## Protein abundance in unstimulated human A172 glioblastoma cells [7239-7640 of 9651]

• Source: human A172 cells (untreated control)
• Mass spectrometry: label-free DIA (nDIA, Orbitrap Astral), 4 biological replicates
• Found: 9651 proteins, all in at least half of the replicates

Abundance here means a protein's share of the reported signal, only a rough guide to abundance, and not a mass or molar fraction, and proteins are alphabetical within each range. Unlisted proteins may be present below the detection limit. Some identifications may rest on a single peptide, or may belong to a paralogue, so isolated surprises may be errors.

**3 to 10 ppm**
gene,name
ABHD13,Protein ABHD13
ACAP3,"Arf-GAP with coiled-coil, ANK repeat and PH domain-containing protein 3"
ACTMAP,Actin maturation protease
ACVR1B,Activin receptor type-1B
ADAMTSL4,ADAMTS-like protein 4
ADAT3,Probable inactive tRNA-specific adenosine deaminase-like protein 3
ADCY3,Adenylate cyclase type 3
ADGRL2,Adhesion G protein-coupled receptor L2
AFF1,AF4/FMR2 family member 1
AFG1L,AFG1-like ATPase
AJUBA,LIM domain-containing protein ajuba
AKIP1,A-kinase-interacting protein 1
ALKBH3,Alpha-ketoglutarate-dependent dioxygenase alkB homolog 3
AMD1,S-adenosylmethionine decarboxylase proenzyme
ANKRD46,Ankyrin repeat domain-containing protein 46
ANXA9,Annexin A9
APBA3,Amyloid-beta A4 precursor protein-binding family A member 3
APEX2,DNA-(apurinic or apyrimidinic site) endonuclease 2
APLF,Aprataxin and PNK-like factor
APOBEC3G,DNA dC->dU-editing enzyme APOBEC-3G
ARHGAP11A,Rho GTPase-activating protein 11A
ARHGAP26,Rho GTPase-activating protein 26
ARID5B,AT-rich interactive domain-containing protein 5B
ARL14EP,ARL14 effector protein
ASTE1,Single-strand DNA endonuclease ASTE1
ATAT1,Alpha-tubulin N-acetyltransferase 1
ATP13A2,Polyamine-transporting ATPase 13A2
ATP8B1,Phospholipid-transporting ATPase IC
ATXN1L,Ataxin-1-like
B4GALT4,"Beta-1,4-galactosyltransferase 4"
B4GALT5,"Beta-1,4-galactosyltransferase 5"
B9D1,B9 domain-containing protein 1
BBLN,Bublin coiled-coil protein
BCL3,B-cell lymphoma 3 protein
BEND3,BEN domain-containing protein 3
BLM,RecQ-like DNA helicase BLM
BLOC1S6,Biogenesis of lysosome-related organelles complex 1 subunit 6
BMP2K,BMP-2-inducible protein kinase
BMPR2,Bone morphogenetic protein receptor type-2
BRWD3,Bromodomain and WD repeat-containing protein 3
BSN,Protein bassoon
BTN2A2,Butyrophilin subfamily 2 member A2
C9orf72,Guanine nucleotide exchange factor C9orf72
CABIN1,Calcineurin-binding protein cabin-1
CACNA1B,Voltage-dependent N-type calcium channel subunit alpha-1B
CAMSAP3,Calmodulin-regulated spectrin-associated protein 3
CARD16,Caspase recruitment domain-containing protein 16
CCDC167,Coiled-coil domain-containing protein 167
CCDC186,Coiled-coil domain-containing protein 186
CCDC32,Coiled-coil domain-containing protein 32
CCDC85B,Coiled-coil domain-containing protein 85B
CCDC92B,Coiled-coil domain-containing 92B
CDK10,Cyclin-dependent kinase 10
CDK19,Cyclin-dependent kinase 19
CELF2,CUGBP Elav-like family member 2
CERS1,Ceramide synthase 1
CERS4,Ceramide synthase 4
CETN3,Centrin-3
CHCHD4,Mitochondrial intermembrane space import and assembly protein 40
CHD6,Chromodomain-helicase-DNA-binding protein 6
CHEK2,Serine/threonine-protein kinase Chk2
CHN1,N-chimaerin
CHPT1,Cholinephosphotransferase 1
CIR1,Corepressor interacting with RBPJ 1
CKS2,Cyclin-dependent kinases regulatory subunit 2
CLCN4,H(+)/Cl(-) exchange transporter 4
CLCN5,H(+)/Cl(-) exchange transporter 5
CMPK2,"UMP-CMP kinase 2, mitochondrial"
COQ3,"Ubiquinone biosynthesis O-methyltransferase, mitochondrial"
COX16,"Cytochrome c oxidase assembly protein COX16 homolog, mitochondrial"
CPLX1,Complexin-1
CRELD2,Protein disulfide isomerase CRELD2
CTBS,Di-N-acetylchitobiase
CTDSPL,CTD small phosphatase-like protein
CTF1,Cardiotrophin-1
CTH,Cystathionine gamma-lyase
DBNDD1,Dysbindin domain-containing protein 1
DCAF16,DDB1- and CUL4-associated factor 16
DCBLD1,"Discoidin, CUB and LCCL domain-containing protein 1"
DCLK3,Serine/threonine-protein kinase DCLK3
DCP1B,mRNA-decapping enzyme 1B
DDO,D-aspartate oxidase
DDX60L,Probable ATP-dependent RNA helicase DDX60-like
DMTN,Dematin
DNAAF2,Protein kintoun
DNAH8,Dynein axonemal heavy chain 8
DNAJB5,DnaJ homolog subfamily B member 5
DNAL1,Dynein axonemal light chain 1
DNLZ,DNL-type zinc finger protein
DOP1A,Protein DOP1A
DPF3,Zinc finger protein DPF3
DSE,Dermatan-sulfate epimerase
DTL,Denticleless protein homolog
DTWD1,tRNA-uridine aminocarboxypropyltransferase 1
DYNC2I1,Cytoplasmic dynein 2 intermediate chain 1
EEF2K,Eukaryotic elongation factor 2 kinase
EIF4EBP2,Eukaryotic translation initiation factor 4E-binding protein 2
EPC1,Enhancer of polycomb homolog 1
ERO1B,ERO1-like protein beta
ESCO2,N-acetyltransferase ESCO2
ESRRB,Steroid hormone receptor ERR2
EZH1,Histone-lysine N-methyltransferase EZH1
FAM174A,Membrane protein FAM174A
FAM200C,Protein FAM200C
FAM204A,Protein FAM204A
FAM222B,Protein FAM222B
FAM32A,Protein FAM32A
FAM89A,Protein FAM89A
FANCL,E3 ubiquitin-protein ligase FANCL
FBXL2,F-box/LRR-repeat protein 2
FBXL8,F-box/LRR-repeat protein 8
FBXO28,F-box only protein 28
FBXO44,F-box only protein 44
FGF1,Fibroblast growth factor 1
FGFR3,Fibroblast growth factor receptor 3
FHIP1A,FHF complex subunit HOOK-interacting protein 1A
FIZ1,Flt3-interacting zinc finger protein 1
FLT4,Vascular endothelial growth factor receptor 3
FNIP2,Folliculin-interacting protein 2
FOSL1,Fos-related antigen 1
FSD1L,FSD1-like protein
FYN,Tyrosine-protein kinase Fyn
FZR1,Fizzy-related protein homolog
GALNT16,Polypeptide N-acetylgalactosaminyltransferase 16
GALNT4,Polypeptide N-acetylgalactosaminyltransferase 4
GATA2,Endothelial transcription factor GATA-2
GCAT,"2-amino-3-ketobutyrate coenzyme A ligase, mitochondrial"
GID4,Glucose-induced degradation protein 4 homolog
GJC1,Gap junction gamma-1 protein
GLB1L2,Beta-galactosidase-1-like protein 2
GLCE,D-glucuronyl C5-epimerase
GNB1L,Guanine nucleotide-binding protein subunit beta-like protein 1
GNG7,Guanine nucleotide-binding protein G(I)/G(S)/G(O) subunit gamma-7
GNPTAB,N-acetylglucosamine-1-phosphotransferase subunits alpha/beta
GORAB,RAB6-interacting golgin
GPBP1L1,Vasculin-like protein 1
GPR180,Integral membrane protein GPR180
GRAMD4,GRAM domain-containing protein 4
GREB1,Protein GREB1
HACD1,Very-long-chain (3R)-3-hydroxyacyl-CoA dehydratase 1
HAUS7,HAUS augmin-like complex subunit 7
HECW1,E3 ubiquitin-protein ligase HECW1
HERPUD1,Homocysteine-responsive endoplasmic reticulum-resident ubiquitin-like domain member 1 protein
HID1,Protein HID1
HMGXB4,HMG domain-containing protein 4
HOOK2,Protein Hook homolog 2
HROB,Homologous recombination OB-fold protein
HSPA12B,Heat shock 70 kDa protein 12B
HSPG2,Basement membrane-specific heparan sulfate proteoglycan core protein
HTRA1,Serine protease HTRA1
ICOSLG,ICOS ligand
IFI27L2,Interferon alpha-inducible protein 27-like protein 2
IFT52,Intraflagellar transport protein 52 homolog
IFT80,Intraflagellar transport protein 80 homolog
ING2,Inhibitor of growth protein 2
ING5,Inhibitor of growth protein 5
INO80E,INO80 complex subunit E
INPP5A,Inositol polyphosphate-5-phosphatase A
INPP5B,"Type II inositol 1,4,5-trisphosphate 5-phosphatase"
INPP5K,Inositol polyphosphate 5-phosphatase K
IQCB1,IQ calmodulin-binding motif-containing protein 1
IREB2,Iron-responsive element-binding protein 2
ITGB8,Integrin beta-8
ITPKA,Inositol-trisphosphate 3-kinase A
JPH1,Junctophilin-1
KANSL2,KAT8 regulatory NSL complex subunit 2
KANSL3,KAT8 regulatory NSL complex subunit 3
KAT6A,Histone acetyltransferase KAT6A
KBTBD7,Kelch repeat and BTB domain-containing protein 7
KCNN4,Intermediate conductance calcium-activated potassium channel protein 4
KIF18A,Kinesin-like protein KIF18A
KIF18B,Kinesin-like protein KIF18B
KIF3C,Kinesin-like protein KIF3C
KLHL36,Kelch-like protein 36
KLHL7,Kelch-like protein 7
LAYN,Layilin
LCMT2,tRNA wybutosine-synthesizing protein 4
LHPP,Phospholysine phosphohistidine inorganic pyrophosphate phosphatase
LIAS,"Lipoyl synthase, mitochondrial"
LMO3,LIM domain only protein 3
LOXL4,Lysyl oxidase homolog 4
LRP8,Low-density lipoprotein receptor-related protein 8
LRRC8D,Volume-regulated anion channel subunit LRRC8D
LTBP4,Latent-transforming growth factor beta-binding protein 4
MACIR,Macrophage immunometabolism regulator
MAFK,Transcription factor MafK
MAGEA2,Melanoma-associated antigen 2
MAN1A1,"Mannosyl-oligosaccharide 1,2-alpha-mannosidase IA"
MANEAL,"Glycoprotein endo-alpha-1,2-mannosidase-like protein"
MAP2K5,Dual specificity mitogen-activated protein kinase kinase 5
MAP3K12,Mitogen-activated protein kinase kinase kinase 12
MAP3K7CL,MAP3K7 C-terminal-like protein
MAP7D3,MAP7 domain-containing protein 3
MAP9,Microtubule-associated protein 9
MATN2,Matrilin-2
MDFIC,MyoD family inhibitor domain-containing protein
MDM1,Nuclear protein MDM1
MED7,Mediator of RNA polymerase II transcription subunit 7
METAP1D,"Methionine aminopeptidase 1D, mitochondrial"
METTL17,"Ribosome assembly protein METTL17, mitochondrial"
MORC4,MORC family CW-type zinc finger protein 4
MPLKIP,M-phase-specific PLK1-interacting protein
MRS2,"Magnesium transporter MRS2 homolog, mitochondrial"
MTMR3,"Phosphatidylinositol-3,5-bisphosphate 3-phosphatase MTMR3"
MTURN,Maturin
MUL1,Mitochondrial ubiquitin ligase activator of NFKB 1
MX1,Interferon-induced GTP-binding protein Mx1
NAA38,"N-alpha-acetyltransferase 38, NatC auxiliary subunit"
NAAA,N-acylethanolamine-hydrolyzing acid amidase
NABP2,SOSS complex subunit B1
NAGPA,N-acetylglucosamine-1-phosphodiester alpha-N-acetylglucosaminidase
NATD1,Protein NATD1
NAXD,ATP-dependent (S)-NAD(P)H-hydrate dehydratase
NBEA,Neurobeachin
NCKAP5L,Nck-associated protein 5-like
NCOA3,Nuclear receptor coactivator 3
NDUFA1,NADH dehydrogenase [ubiquinone] 1 alpha subcomplex subunit 1
NEK6,Serine/threonine-protein kinase Nek6
NFAT5,Nuclear factor of activated T-cells 5
NHS,Actin remodeling regulator NHS
NIPA1,Magnesium transporter NIPA1
NOS1AP,Carboxyl-terminal PDZ ligand of neuronal nitric oxide synthase protein
NR2C1,Nuclear receptor subfamily 2 group C member 1
NSUN3,"tRNA (cytosine(34)-C(5))-methyltransferase, mitochondrial"
NUDT18,8-oxo-dGDP phosphatase NUDT18
NUFIP1,FMR1-interacting protein NUFIP1
NUS1,Dehydrodolichyl diphosphate synthase complex subunit NUS1
NXT1,NTF2-related export protein 1
ODF2,Outer dense fiber protein 2
OSCP1,Protein OSCP1
PANX1,Pannexin-1
PATJ,InaD-like protein
PATZ1,"POZ-, AT hook-, and zinc finger-containing protein 1"
PBX3,Pre-B-cell leukemia transcription factor 3
PCBP3,Poly(rC)-binding protein 3
PCDH10,Protocadherin-10
PCDHB3,Protocadherin beta-3
PCGF3,Polycomb group RING finger protein 3
PDSS1,All trans-polyprenyl-diphosphate synthase PDSS1
PEG10,Retrotransposon-derived protein PEG10
PEX6,Peroxisomal ATPase PEX6
PGAP1,GPI inositol-deacylase
PGBD1,PiggyBac transposable element-derived protein 1
PHF12,PHD finger protein 12
PIAS4,E3 SUMO-protein ligase PIAS4
PIGQ,Phosphatidylinositol N-acetylglucosaminyltransferase subunit Q
PIGX,"GPI alpha-1,4-mannosyltransferase I, stabilizing subunit"
PIK3C2B,Phosphatidylinositol 4-phosphate 3-kinase C2 domain-containing subunit beta
PIK3CG,"Phosphatidylinositol 4,5-bisphosphate 3-kinase catalytic subunit gamma isoform"
PJA2,E3 ubiquitin-protein ligase Praja-2
PKMYT1,Membrane-associated tyrosine- and threonine-specific cdc2-inhibitory kinase
PLAUR,Urokinase plasminogen activator surface receptor
PLEKHA1,Pleckstrin homology domain-containing family A member 1
PLEKHM1,Pleckstrin homology domain-containing family M member 1
PLXNA3,Plexin-A3
PLXNA4,Plexin-A4
POTEI,POTE ankyrin domain family member I
PPP2CB,Serine/threonine-protein phosphatase 2A catalytic subunit beta isoform
PRDM15,PR domain zinc finger protein 15
PRKAB2,5'-AMP-activated protein kinase subunit beta-2
PRKCE,Protein kinase C epsilon type
PRKD3,Serine/threonine-protein kinase D3
PROS1,Vitamin K-dependent protein S
PRR14L,Protein PRR14L
PSD3,PH and SEC7 domain-containing protein 3
PSTPIP2,Proline-serine-threonine phosphatase-interacting protein 2
PUS3,tRNA pseudouridine(38/39) synthase
RAB15,Ras-related protein Rab-15
RAB2B,Ras-related protein Rab-2B
RAD9A,Cell cycle checkpoint control protein RAD9A
RAP1GAP2,Rap1 GTPase-activating protein 2
RASA4,Ras GTPase-activating protein 4
RAVER2,Ribonucleoprotein PTB-binding 2
RBM23,Probable RNA-binding protein 23
RCAN1,Calcipressin-1
REEP2,Receptor expression-enhancing protein 2
RELL1,RELT-like protein 1
RERE,Arginine-glutamic acid dipeptide repeats protein
REX1BD,Required for excision 1-B domain-containing protein
REXO1,RNA exonuclease 1 homolog
RGMB,Repulsive guidance molecule B
RIT1,GTP-binding protein Rit1
RNF138,E3 ubiquitin-protein ligase RNF138
RNF216,E3 ubiquitin-protein ligase RNF216
RNPC3,RNA-binding region-containing protein 3
ROMO1,Reactive oxygen species modulator 1
RPP21,Ribonuclease P protein subunit p21
RPS6KA5,Ribosomal protein S6 kinase alpha-5
RSPRY1,RING finger and SPRY domain-containing protein 1
SAP30,Histone deacetylase complex subunit SAP30
SBF2,Myotubularin-related protein 13
SCAI,Protein SCAI
SCLT1,Sodium channel and clathrin linker 1
SDC3,Syndecan-3
SELENOO,"Protein adenylyltransferase SelO, mitochondrial"
SGCE,Epsilon-sarcoglycan
SGO1,Shugoshin 1
SH3BP5,SH3 domain-binding protein 5
SH3PXD2A,SH3 and PX domain-containing protein 2A
SHC3,SHC-transforming protein 3
SHROOM1,Protein Shroom1
SLC20A2,Sodium-dependent phosphate transporter 2
SLC25A16,Solute carrier family 25 member 16
SLC35D2,Nucleotide sugar transporter SLC35D2
SLC35G2,Solute carrier family 35 member G2
SLC38A7,Sodium-coupled neutral amino acid transporter 7
SLC39A1,Zinc transporter ZIP1
SLC41A3,Solute carrier family 41 member 3
SLC6A8,Sodium- and chloride-dependent creatine transporter 1
SLC9A1,Sodium/hydrogen exchanger 1
SNRNP48,U11/U12 small nuclear ribonucleoprotein 48 kDa protein
SNX13,Sorting nexin-13
SNX16,Sorting nexin-16
SOS2,Son of sevenless homolog 2
SPHK1,Sphingosine kinase 1
SREBF1,Sterol regulatory element-binding protein 1
ST3GAL4,"CMP-N-acetylneuraminate-beta-galactosamide-alpha-2,3-sialyltransferase 4"
STN1,CST complex subunit STN1
STX18,Syntaxin-18
STX2,Syntaxin-2
SUSD2,Sushi domain-containing protein 2
SUSD5,Sushi domain-containing protein 5
SUV39H1,Histone-lysine N-methyltransferase SUV39H1
SZT2,KICSTOR complex protein SZT2
TAF1B,TATA box-binding protein-associated factor RNA polymerase I subunit B
TAFAZZIN,Tafazzin
TANC2,Protein TANC2
TARBP1,tRNA (guanosine(18)-2'-O)-methyltransferase TARBP1
TBC1D25,TBC1 domain family member 25
TBC1D7,TBC1 domain family member 7
TBXA2R,Thromboxane A2 receptor
TCTN3,Tectonic-3
TDRD3,Tudor domain-containing protein 3
TEAD3,Transcriptional enhancer factor TEF-5
TECPR2,Tectonin beta-propeller repeat-containing protein 2
TEX44,Testis-expressed protein 44
TFEB,Transcription factor EB
THNSL2,Threonine synthase-like 2
THSD4,Thrombospondin type-1 domain-containing protein 4
TIFA,TRAF-interacting protein with FHA domain-containing protein A
TM2D1,TM2 domain-containing protein 1
TMCO3,Transmembrane and coiled-coil domain-containing protein 3
TMEM59,Transmembrane protein 59
TMT1B,Thiol S-methyltransferase TMT1B
TNFAIP8,Tumor necrosis factor alpha-induced protein 8
TNNC1,"Troponin C, slow skeletal and cardiac muscles"
TOGARAM2,TOG array regulator of axonemal microtubules protein 2
TOMM40L,Mitochondrial import receptor subunit TOM40B
TOPORS,E3 ubiquitin-protein ligase Topors
TRAF7,E3 ubiquitin-protein ligase TRAF7
TREX1,Three-prime repair exonuclease 1
TRIM13,E3 ubiquitin-protein ligase TRIM13
TRMT61B,"tRNA (adenine(58)-N(1))-methyltransferase, mitochondrial"
TRMU,Mitochondrial tRNA-specific 2-thiouridylase 1
TRNAU1AP,tRNA selenocysteine 1-associated protein 1
TRPM4,Transient receptor potential cation channel subfamily M member 4
TSTD2,Thiosulfate sulfurtransferase/rhodanese-like domain-containing protein 2
TTC14,Tetratricopeptide repeat protein 14
TTC28,Tetratricopeptide repeat protein 28
TTC33,Tetratricopeptide repeat protein 33
TTC7A,Tetratricopeptide repeat protein 7A
TVP23B,Golgi apparatus membrane protein TVP23 homolog B
TWIST2,Twist-related protein 2
TWNK,Twinkle mtDNA helicase
UBE2E2,Ubiquitin-conjugating enzyme E2 E2
UBE2J2,Ubiquitin-conjugating enzyme E2 J2
UBXN8,UBX domain-containing protein 8
USP20,Ubiquitin carboxyl-terminal hydrolase 20
USP38,Ubiquitin carboxyl-terminal hydrolase 38
VEZT,Vezatin
VGLL4,Transcription cofactor vestigial-like protein 4
VKORC1,Vitamin K epoxide reductase complex subunit 1
VRK3,Serine/threonine-protein kinase VRK3
WASF3,Actin-binding protein WASF3
WASHC2C,WASH complex subunit 2C
WDR20,WD repeat-containing protein 20
WDR53,WD repeat-containing protein 53
WDR59,GATOR2 complex protein WDR59
WDR89,WD repeat-containing protein 89
WNT9A,Protein Wnt-9a
XPR1,Solute carrier family 53 member 1
ZBTB40,Zinc finger and BTB domain-containing protein 40
ZCCHC24,Zinc finger CCHC domain-containing protein 24
ZDHHC7,Palmitoyltransferase ZDHHC7
ZFHX3,Zinc finger homeobox protein 3
ZHX1,Zinc fingers and homeoboxes protein 1
ZKSCAN1,Zinc finger protein with KRAB and SCAN domains 1
ZMYM1,Zinc finger MYM-type protein 1
ZMYND11,Zinc finger MYND domain-containing protein 11
ZNF124,Zinc finger protein 124
ZNF146,Zinc finger protein OZF
ZNF316,Zinc finger protein 316
ZNF417,Zinc finger protein 417
ZNF445,Zinc finger protein 445
ZNF524,Zinc finger protein 524
ZNF580,Zinc finger protein 580
ZNF611,Zinc finger protein 611
ZNF618,Zinc finger protein 618
ZNF644,Zinc finger protein 644
ZNF646,Zinc finger protein 646
ZNF703,Zinc finger protein 703
ZNF771,Zinc finger protein 771